== Schizosaccharomyces pombe tif471 – Eukaryotic translation initiation factor 4 gamma ==

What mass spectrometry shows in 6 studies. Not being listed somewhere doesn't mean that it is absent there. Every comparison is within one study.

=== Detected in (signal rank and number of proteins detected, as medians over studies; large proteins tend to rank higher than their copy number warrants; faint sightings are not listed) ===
cultured cells	no. 320 of 1800 (4 studies, 100 to 360)

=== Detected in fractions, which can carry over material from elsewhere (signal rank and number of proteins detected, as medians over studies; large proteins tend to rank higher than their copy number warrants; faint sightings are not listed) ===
cultured cells, culture medium	no. 170 of 2800 (1 study)

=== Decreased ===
Schizosaccharomyces pombe whole-cell lysates | phosphate-free medium for 4 h vs before starvation | 1.3x
Schizosaccharomyces pombe whole-cell lysates | phosphate-free medium for 8 h vs before starvation | 1.7x
Schizosaccharomyces pombe whole-cell lysates | phosphate-free medium for 12 h vs before starvation | 1.9x
Schizosaccharomyces pombe whole-cell lysates | phosphate-free medium for 24 h vs before starvation | 2.6x
culture medium of Schizosaccharomyces pombe cells grown in defined synthetic medium for 12 h | phosphate starvation for 12 h vs phosphate-replete medium | 2x (n=3)